## Ncoa7 (Nuclear receptor coactivator 7), Rattus norvegicus

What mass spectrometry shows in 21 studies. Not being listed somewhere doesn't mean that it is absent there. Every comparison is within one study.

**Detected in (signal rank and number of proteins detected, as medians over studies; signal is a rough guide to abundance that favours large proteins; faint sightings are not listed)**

* neurointermediate lobe of pituitary — #1800 of 7400 (2 studies)
* cultured neuronal cells — #2000 of 6300 (1 study)
* spinal cord — #2400 of 6700 (2 studies, 2200 to 2700)
* kidney — #2900 of 7600 (2 studies, 2300 to 3500)
* INS-1E cells — #3400 of 10000 (1 study)
* medial amygdala — #2300 of 4500 (1 study)
* hippocampus — #3300 of 6800 (4 studies, 2400 to 4200)
* frontal cortex — #3000 of 5800 (2 studies, 2900 to 3100)
* cerebellum molecular layer — #2900 of 5100 (1 study)
* nucleus accumbens — #3200 of 5900 (2 studies, 2900 to 3400)
* cerebellar white matter — #3200 of 4900 (1 study)
* kidney tubules — #3800 of 5900 (1 study)

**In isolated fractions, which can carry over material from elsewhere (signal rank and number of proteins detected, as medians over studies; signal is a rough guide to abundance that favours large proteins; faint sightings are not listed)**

* INS-1E cells, cytoplasm — #1600 of 6800 (1 study)

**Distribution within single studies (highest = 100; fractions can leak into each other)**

* fractions of INS-1E cells: cytoplasm 100, whole 33, membranes 6, nucleus 5

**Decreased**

* thapsigargin 200 nM (24 h) vs untreated [rat INS-1E insulinoma cells]: 1.3-fold (n=2)

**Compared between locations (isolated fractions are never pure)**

* cytoplasm vs total lysate [Rattus norvegicus INS-1E cells]: 2.4-fold higher (n=3)
* membrane fraction vs total lysate [Rattus norvegicus INS-1E cells]: 6-fold lower (n=3)
* nucleus vs total lysate [Rattus norvegicus INS-1E cells]: 5.6-fold lower (n=3)

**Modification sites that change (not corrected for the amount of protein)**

* S209 phosphorylation (F1LWN1): DNP vs untreated [differentiated rat L6 myotubes]: 2-fold lower (n=4)
* S209 phosphorylation (F1LWN1): aripiprazole vs untreated [differentiated rat L6 myotubes]: 1.7-fold lower (n=4)
* S209 phosphorylation (F1LWN1): thapsigargin vs untreated [differentiated rat L6 myotubes]: 2.4-fold higher (n=4)
* S209 phosphorylation (F1LWN1): hyperosmotic stress vs untreated [differentiated rat L6 myotubes]: 3-fold higher (n=3)
* S212 phosphorylation (F1LWN1): aripiprazole vs untreated [differentiated rat L6 myotubes]: 1.8-fold lower (n=4)
* S212 phosphorylation (F1LWN1): thapsigargin vs untreated [differentiated rat L6 myotubes]: 2.4-fold higher (n=4)
* S212 phosphorylation (F1LWN1): hyperosmotic stress vs untreated [differentiated rat L6 myotubes]: 3-fold higher (n=3)